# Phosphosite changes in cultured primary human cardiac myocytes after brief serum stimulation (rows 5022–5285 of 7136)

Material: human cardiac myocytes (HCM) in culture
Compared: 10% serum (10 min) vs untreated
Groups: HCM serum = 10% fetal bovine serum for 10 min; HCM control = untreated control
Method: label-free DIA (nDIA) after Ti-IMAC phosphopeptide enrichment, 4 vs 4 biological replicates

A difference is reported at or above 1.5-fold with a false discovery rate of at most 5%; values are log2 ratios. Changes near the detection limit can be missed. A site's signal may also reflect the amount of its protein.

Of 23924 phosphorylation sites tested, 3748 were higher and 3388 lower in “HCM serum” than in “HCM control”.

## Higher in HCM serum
S100A11 S6 [P31949] — +1.2, 4/4 agree
FLNC S2146 [Q14315] — +1.2, 4/4 agree
ZC3H12A S535 [Q5D1E8] — +1.2, 4/4 agree
TLN2 S460 [Q9Y4G6] — +1.2, 4/4 agree
CAST S499 [P20810] — +1.2, 4/4 agree
NRG1 S511 [Q02297] — +1.2, 4/4 agree
VARS1 T284 [P26640] — +1.2, 4/4 agree
LUZP1 S805 [Q86V48] — +1.2, 4/4 agree
FTSJ1 S271 [Q9UET6] — +1.2, 4/4 agree
DOCK7 S190 [Q96N67] — +1.2, 4/4 agree
SLC9A1 S703 [P19634] — +1.2, 4/4 agree
PLA2G4A S2 [P47712] — +1.2, 4/4 agree
PTPN21 S658 [Q16825] — +1.2, 4/4 agree
AHNAK S210 [Q09666] — +1.2, 4/4 agree
ARHGAP5 S968 [Q13017] — +1.2, 4/4 agree
CCDC6 T380 [Q16204] — +1.2, 4/4 agree
TNRC6B S803 [Q9UPQ9] — +1.2, 4/4 agree
SON S94 [P18583] — +1.2, 4/4 agree
IFI35 S2 [P80217] — +1.2, 4/4 agree
RAB3GAP2 S450 [Q9H2M9] — +1.2, 4/4 agree
MPZL1 S221 [O95297] — +1.2, 4/4 agree
REPS1 S475 [Q96D71] — +1.2, 4/4 agree
NHSL3 S832 [Q9P206] — +1.2, 4/4 agree
PXN Y88 [P49023] — +1.2, 4/4 agree
SLX4 S1070 [Q8IY92] — +1.2, 4/4 agree
GOLGA2 S273 [Q08379] — +1.2, 4/4 agree
SRGAP1 S835 [Q7Z6B7] — +1.2, 4/4 agree
TP53BP2 S556 [Q13625] — +1.2, 4/4 agree
GLIS3 S187 [Q8NEA6] — +1.2, 4/4 agree
C11orf96 S96 [Q7Z7L8] — +1.2, 4/4 agree
CDYL S201 [Q9Y232] — +1.2, 4/4 agree
PTDSS2 S24 [Q9BVG9] — +1.2, 4/4 agree
PTPN13 S89 [Q12923] — +1.2, 4/4 agree
DCAF1 S979 [Q9Y4B6] — +1.2, 4/4 agree
TAF3 T333 [Q5VWG9] — +1.2, 4/4 agree
ERF T526 [P50548] — +1.2, 4/4 agree
HOOK3 S707 [Q86VS8] — +1.2, 4/4 agree
TFE3 S548 [P19532] — +1.2, 4/4 agree
PTPN14 S874 [Q15678] — +1.2, 4/4 agree
RANBP2 T1144 [P49792] — +1.2, 4/4 agree
GAB2 T391 [Q9UQC2] — +1.2, 4/4 agree
SAMD4B S592 [Q5PRF9] — +1.2, 4/4 agree
PPP1R13L S567 [Q8WUF5] — +1.2, 4/4 agree
ANKRD12 S526 [Q6UB98] — +1.2, 4/4 agree
ARHGAP22 S395 [Q7Z5H3] — +1.2, 4/4 agree
FAM114A1 S245 [Q8IWE2] — +1.2, 4/4 agree
ARFIP1 S36 [P53367] — +1.2, 4/4 agree
PLCG1 S1221 [P19174] — +1.2, 4/4 agree
REPS1 S273 [Q96D71] — +1.2, 4/4 agree
ARFGEF1 S1580 [Q9Y6D6] — +1.2, 4/4 agree
GORASP2 T225 [Q9H8Y8] — +1.2, 4/4 agree
CNOT1 S318 [A5YKK6] — +1.2, 4/4 agree
MYO19 S685 [Q96H55] — +1.2, 4/4 agree
ADD3 S423 [Q9UEY8] — +1.2, 4/4 agree
PRAG1 T203 [Q86YV5] — +1.2, 4/4 agree
SLC7A14 S488 [Q8TBB6] — +1.2, 4/4 agree
DYNC1LI2 S487 [O43237] — +1.2, 4/4 agree
NRG1 S515 [Q02297] — +1.2, 4/4 agree
PRRC2A T997 [P48634] — +1.2, 4/4 agree
SVIL S1795 [O95425] — +1.2, 4/4 agree
DCAF6 S336 [Q58WW2] — +1.2, 4/4 agree
SETD2 S708 [Q9BYW2] — +1.2, 4/4 agree
NFIA S319 [Q12857] — +1.2, 4/4 agree
ATXN1L S206 [P0C7T5] — +1.2, 4/4 agree
SFPQ T687 [P23246] — +1.2, 4/4 agree
TEX10 T29 [Q9NXF1] — +1.2, 4/4 agree
CAMSAP1 T1122 [Q5T5Y3] — +1.2, 4/4 agree
ATOSB S268 [Q7L5A3] — +1.2, 4/4 agree
METTL3 S43 [Q86U44] — +1.2, 4/4 agree
FRMD4A S640 [Q9P2Q2] — +1.2, 4/4 agree
ARFIP1 S79 [P53367] — +1.2, 4/4 agree
HTT S1199 [P42858] — +1.2, 4/4 agree
ID2 S14 [Q02363] — +1.2, 4/4 agree
TJP2 S979 [Q9UDY2] — +1.2, 4/4 agree
CAVIN2 T33 [O95810] — +1.2, 4/4 agree
LMO7 S116 [Q8WWI1] — +1.2, 4/4 agree
PPFIA1 S666 [Q13136] — +1.2, 4/4 agree
CTAGE1 Y488 [Q96RT6] — +1.1, 4/4 agree
CASKIN2 S403 [Q8WXE0] — +1.1, 4/4 agree
PCNT S610 [O95613] — +1.1, 4/4 agree
ARHGEF6 S640 [Q15052] — +1.1, 4/4 agree
NUP50 S296 [Q9UKX7] — +1.1, 4/4 agree
RFX2 S28 [P48378] — +1.1, 4/4 agree
PRPF3 T167 [O43395] — +1.1, 4/4 agree
SVIL S620 [O95425] — +1.1, 4/4 agree
TAB3 S506 [Q8N5C8] — +1.1, 4/4 agree
NACAD S131 [O15069] — +1.1, 4/4 agree
PARN S557 [O95453] — +1.1, 4/4 agree
SMPD4 S285 [Q9NXE4] — +1.1, 4/4 agree
LIMD1 S348 [Q9UGP4] — +1.1, 4/4 agree
APC S2146 [P25054] — +1.1, 4/4 agree
SEC23IP S134 [Q9Y6Y8] — +1.1, 4/4 agree
TINF2 S295 [Q9BSI4] — +1.1, 4/4 agree
TMF1 S77 [P82094] — +1.1, 4/4 agree
DNM1 S817 [Q05193] — +1.1, 4/4 agree
ARHGEF6 Y188 [Q15052] — +1.1, 4/4 agree
MAP1B S1260 [P46821] — +1.1, 4/4 agree
BOD1L1 S635 [Q8NFC6] — +1.1, 4/4 agree
YAP1 S367 [P46937] — +1.1, 4/4 agree
DENND1A S520 [Q8TEH3] — +1.1, 4/4 agree
ANK3 S2550 [Q12955] — +1.1, 4/4 agree
BCR S1264 [P11274] — +1.1, 4/4 agree
KANK2 S356 [Q63ZY3] — +1.1, 4/4 agree
STXBP4 S10 [Q6ZWJ1] — +1.1, 4/4 agree
EML3 S198 [Q32P44] — +1.1, 4/4 agree
MYH9 T725 [P35579] — +1.1, 4/4 agree
DCP1A S226 [Q9NPI6] — +1.1, 4/4 agree
WAC T293 [Q9BTA9] — +1.1, 4/4 agree
FARP2 S876 [O94887] — +1.1, 4/4 agree
SCARF2 S687 [Q96GP6] — +1.1, 4/4 agree
POM121 S179 [Q96HA1] — +1.1, 4/4 agree
MFAP1 S94 [P55081] — +1.1, 4/4 agree
LMNB2 S37 [Q03252] — +1.1, 4/4 agree
ZNF185 S64 [O15231] — +1.1, 4/4 agree
OTUD7B S449 [Q6GQQ9] — +1.1, 4/4 agree
MAPRE1 S155 [Q15691] — +1.1, 4/4 agree
ARL6IP6 T19 [Q8N6S5] — +1.1, 4/4 agree
TEX2 S538 [Q8IWB9] — +1.1, 4/4 agree
PARP4 S1227 [Q9UKK3] — +1.1, 4/4 agree
TGFB1I1 S164 [O43294] — +1.1, 4/4 agree
FRMD4A S690 [Q9P2Q2] — +1.1, 4/4 agree
BLTP3B S774 [A0JNW5] — +1.1, 4/4 agree
PAK2 S55 [Q13177] — +1.1, 4/4 agree
ZC3H14 S475 [Q6PJT7] — +1.1, 4/4 agree
CCDC6 S244 [Q16204] — +1.1, 4/4 agree
SUGP2 S315 [Q8IX01] — +1.1, 4/4 agree
ZMYND8 S547 [Q9ULU4] — +1.1, 4/4 agree
TJP2 S499 [Q9UDY2] — +1.1, 4/4 agree
ITPRID2 S276 [P28290] — +1.1, 4/4 agree
HYCC2 S430 [Q8IXS8] — +1.1, 4/4 agree
TRAF4 S426 [Q9BUZ4] — +1.1, 4/4 agree
NSF S207 [P46459] — +1.1, 4/4 agree

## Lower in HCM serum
PPP6R2 S771 [O75170] — -1.0, 4/4 agree
AFAP1L1 S329 [Q8TED9] — -1.0, 4/4 agree
WRAP53 S26 [Q9BUR4] — -1.0, 4/4 agree
ATXN2 S624 [Q99700] — -1.0, 4/4 agree
CAMSAP1 S563 [Q5T5Y3] — -1.0, 4/4 agree
FAM219A S72 [Q8IW50] — -1.0, 4/4 agree
PCBP2 S189 [Q15366] — -1.0, 4/4 agree
ANKRD17 S2056 [O75179] — -1.0, 4/4 agree
DCBLD2 Y621 [Q96PD2] — -1.0, 4/4 agree
OSBPL5 S12 [Q9H0X9] — -1.0, 4/4 agree
DNTTIP1 S161 [Q9H147] — -1.0, 4/4 agree
RABL6 S525 [Q3YEC7] — -1.0, 4/4 agree
CRYBG3 S395 [Q68DQ2] — -1.0, 4/4 agree
EIF4G1 S1077 [Q04637] — -1.0, 4/4 agree
KIF13B S1644 [Q9NQT8] — -1.0, 4/4 agree
EIF5B S438 [O60841] — -1.0, 4/4 agree
APPL1 S401 [Q9UKG1] — -1.0, 4/4 agree
RILPL1 S379 [Q5EBL4] — -1.0, 4/4 agree
PLEKHG5 S903 [O94827] — -1.0, 4/4 agree
SYNJ1 S1464 [O43426] — -1.0, 4/4 agree
CHMP5 S86 [Q9NZZ3] — -1.0, 4/4 agree
PDGFRB T628 [P09619] — -1.0, 4/4 agree
PDLIM5 S111 [Q96HC4] — -1.0, 4/4 agree
NUAK2 S435 [Q9H093] — -1.0, 4/4 agree
MAP2K3 S3 [P46734] — -1.0, 4/4 agree
ARHGEF18 S1291 [Q6ZSZ5] — -1.0, 4/4 agree
PCIF1 S19 [Q9H4Z3] — -1.0, 4/4 agree
DENND1A T707 [Q8TEH3] — -1.0, 4/4 agree
NRBP1 S2 [Q9UHY1] — -1.0, 4/4 agree
PSMD8 T295 [P48556] — -1.0, 4/4 agree
SLITRK4 S765 [Q8IW52] — -1.0, 4/4 agree
MYLK S1151 [Q15746] — -1.0, 4/4 agree
SLC8A1 S392 [P32418] — -1.0, 4/4 agree
MYLK T335 [Q15746] — -1.0, 4/4 agree
PALLD S401 [Q8WX93] — -1.0, 4/4 agree
ABL1 S683 [P00519] — -1.0, 4/4 agree
AFDN T1330 [P55196] — -1.0, 4/4 agree
SOWAHC S213 [Q53LP3] — -1.0, 4/4 agree
AMOTL2 S602 [Q9Y2J4] — -1.0, 4/4 agree
TFE3 S556 [P19532] — -1.0, 4/4 agree
CBFA2T2 S264 [O43439] — -1.0, 4/4 agree
NAV1 S797 [Q8NEY1] — -1.0, 4/4 agree
SBDS S2 [Q9Y3A5] — -1.0, 4/4 agree
ZC2HC1A T244 [Q96GY0] — -1.0, 4/4 agree
EPB41L1 T686 [Q9H4G0] — -1.0, 4/4 agree
UBR5 S2028 [O95071] — -1.0, 4/4 agree
RAPGEF2 S585 [Q9Y4G8] — -1.0, 4/4 agree
USP34 S487 [Q70CQ2] — -1.0, 4/4 agree
RBMX S124 [P38159] — -1.0, 4/4 agree
AHNAK S3360 [Q09666] — -1.0, 4/4 agree
EIF4EBP2 T70 [Q13542] — -1.0, 4/4 agree
CEP170 S1306 [Q5SW79] — -1.0, 4/4 agree
ATXN2 S728 [Q99700] — -1.0, 4/4 agree
MARK3 S400 [P27448] — -1.0, 4/4 agree
TNKS1BP1 S494 [Q9C0C2] — -1.0, 4/4 agree
PRAG1 S463 [Q86YV5] — -1.0, 4/4 agree
EIF4ENIF1 S681 [Q9NRA8] — -1.0, 4/4 agree
TULP4 S1374 [Q9NRJ4] — -1.0, 4/4 agree
GNG12 S49 [Q9UBI6] — -1.0, 4/4 agree
SCRIB S35 [Q14160] — -1.0, 4/4 agree
RNH1 T82 [P13489] — -1.0, 4/4 agree
TNFAIP3 S573 [P21580] — -1.0, 4/4 agree
NEK1 S436 [Q96PY6] — -1.0, 4/4 agree
HIVEP2 S41 [P31629] — -1.0, 4/4 agree
CBX6 S246 [O95503] — -1.0, 4/4 agree
CHMP1A S101 [Q9HD42] — -1.0, 4/4 agree
AKAP13 S2398 [Q12802] — -1.0, 4/4 agree
AKT2 S126 [P31751] — -1.0, 4/4 agree
GIGYF2 S1284 [Q6Y7W6] — -1.0, 4/4 agree
NOL4L S130 [Q96MY1] — -1.0, 4/4 agree
SUN1 S48 [O94901] — -1.0, 4/4 agree
PRAG1 T632 [Q86YV5] — -1.0, 4/4 agree
WDR47 S312 [O94967] — -1.0, 4/4 agree
ATP13A3 S98 [Q9H7F0] — -1.0, 4/4 agree
NPM1 S10 [P06748] — -1.0, 4/4 agree
GRIPAP1 S666 [Q4V328] — -1.0, 4/4 agree
USP24 S1141 [Q9UPU5] — -1.0, 4/4 agree
AMPD2 S46 [Q01433] — -0.9, 4/4 agree
SP1 S59 [P08047] — -0.9, 4/4 agree
BCLAF1 S222 [Q9NYF8] — -0.9, 4/4 agree
MINK1 S749 [Q8N4C8] — -0.9, 4/4 agree
BRSK2 S393 [Q8IWQ3] — -0.9, 4/4 agree
SCRIB S1226 [Q14160] — -0.9, 4/4 agree
AHNAK S2984 [Q09666] — -0.9, 4/4 agree
AHNAK S3564 [Q09666] — -0.9, 4/4 agree
MAST2 S1644 [Q6P0Q8] — -0.9, 4/4 agree
PRRC2C T2682 [Q9Y520] — -0.9, 4/4 agree
CENPC T734 [Q03188] — -0.9, 4/4 agree
DENND2B S574 [P78524] — -0.9, 4/4 agree
CTNND1 T906 [O60716] — -0.9, 4/4 agree
PTOV1 S40 [Q86YD1] — -0.9, 4/4 agree
BCS1L Y181 [Q9Y276] — -0.9, 4/4 agree
SVIL S1314 [O95425] — -0.9, 4/4 agree
NT5C S100 [Q8TCD5] — -0.9, 4/4 agree
GAB1 S253 [Q13480] — -0.9, 4/4 agree
GAS2L3 S570 [Q86XJ1] — -0.9, 4/4 agree
KCTD15 S38 [Q96SI1] — -0.9, 4/4 agree
CNOT2 S242 [Q9NZN8] — -0.9, 4/4 agree
ANKHD1 S803 [Q8IWZ3] — -0.9, 4/4 agree
DNMBP S1371 [Q6XZF7] — -0.9, 4/4 agree
CDC26 S42 [Q8NHZ8] — -0.9, 4/4 agree
SSBP2 S321 [P81877] — -0.9, 4/4 agree
BOLA1 S81 [Q9Y3E2] — -0.9, 4/4 agree
AMPH S268 [P49418] — -0.9, 4/4 agree
ASXL2 S834 [Q76L83] — -0.9, 4/4 agree
TJP1 S178 [Q07157] — -0.9, 4/4 agree
GTF2IRD1 S760 [Q9UHL9] — -0.9, 4/4 agree
RRP1B S579 [Q14684] — -0.9, 4/4 agree
NEDD4 S747 [P46934] — -0.9, 4/4 agree
GAB1 S402 [Q13480] — -0.9, 4/4 agree
ERF S542 [P50548] — -0.9, 4/4 agree
TK1 S13 [P04183] — -0.9, 4/4 agree
MAPK7 Y221 [Q13164] — -0.9, 4/4 agree
MYH10 S1956 [P35580] — -0.9, 4/4 agree
SVIL S319 [O95425] — -0.9, 4/4 agree
DENND4A S731 [Q7Z401] — -0.9, 4/4 agree
PCNX3 S505 [Q9H6A9] — -0.9, 4/4 agree
TNS1 Y1449 [Q9HBL0] — -0.9, 4/4 agree
KIF13A S1698 [Q9H1H9] — -0.9, 4/4 agree
HIVEP1 S2599 [P15822] — -0.9, 4/4 agree
MICALL1 S578 [Q8N3F8] — -0.9, 4/4 agree
TRIM24 S660 [O15164] — -0.9, 4/4 agree
CAMSAP1 S862 [Q5T5Y3] — -0.9, 4/4 agree
RUNX1T1 T592 [Q06455] — -0.9, 4/4 agree
PHLDA2 S42 [Q53GA4] — -0.9, 4/4 agree
ALDOA S272 [P04075] — -0.9, 4/4 agree
MIA3 S1706 [Q5JRA6] — -0.9, 4/4 agree
CDC42BPA S1654 [Q5VT25] — -0.9, 4/4 agree
ARHGEF17 S383 [Q96PE2] — -0.9, 4/4 agree
TDRD3 S432 [Q9H7E2] — -0.9, 4/4 agree
CENPB S156 [P07199] — -0.9, 4/4 agree
LLGL1 T704 [Q15334] — -0.9, 4/4 agree